Proteins labelled by an alkyne illudin S probe in the soluble fraction of human A549 cells

Illudins are cytotoxic natural products from mushrooms that alkylate DNA and proteins through a reactive spirocyclopropane ring. A549 lung adenocarcinoma cells were exposed for one hour to the alkyne-tagged illudin S probe ILS-1 or to DMSO vehicle. Probe-labelled proteins in the soluble lysate were clicked to biotin and enriched on avidin beads, so proteins higher with the probe are candidate binders.

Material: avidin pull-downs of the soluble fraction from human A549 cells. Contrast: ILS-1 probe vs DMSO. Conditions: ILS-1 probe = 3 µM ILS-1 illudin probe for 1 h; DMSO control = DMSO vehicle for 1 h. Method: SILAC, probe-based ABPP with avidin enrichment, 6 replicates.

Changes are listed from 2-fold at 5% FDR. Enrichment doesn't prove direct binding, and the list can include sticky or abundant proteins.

Of 547 proteins tested, 13 were enriched.

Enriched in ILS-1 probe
symbol	accession	description	fold	replicates_agreeing
ECH1	Q13011	Delta(3,5)-Delta(2,4)-dienoyl-CoA isomerase, mitochondrial	9.3×	6/6
KRT18/KRT19	P05783	Keratin, type I cytoskeletal 18	4.8×	6/6
FDFT1	P37268	Squalene synthase	3.5×	6/6
HMOX1	P09601	Heme oxygenase 1	2.6×	5/5
HNRNPK	P61978	Heterogeneous nuclear ribonucleoprotein K	2.3×	6/6
TIAL1	Q01085	Nucleolysin TIAR	2.2×	4/4
EEF1D	P29692	Elongation factor 1-delta	2.2×	5/5
NPC1	O15118	NPC intracellular cholesterol transporter 1	2.1×	6/6
TRIM28	Q13263	Transcription intermediary factor 1-beta	2.1×	6/6
RPS7	P62081	Small ribosomal subunit protein eS7	2.1×	6/6
ALYREF	Q86V81	THO complex subunit 4	2×	6/6
RPSA	P08865	Small ribosomal subunit protein uS2	2×	6/6
SFPQ	P23246	Splicing factor, proline- and glutamine-rich	2×	6/6

The mitochondrial isomerase ECH1 is the most strongly enriched protein. Two sterol and heme enzymes, squalene synthase and heme oxygenase 1, are also enriched, together with RNA-binding proteins such as hnRNP K, TIAR and SFPQ. The hits span unrelated pathways, which fits broad rather than target-selective protein reactivity.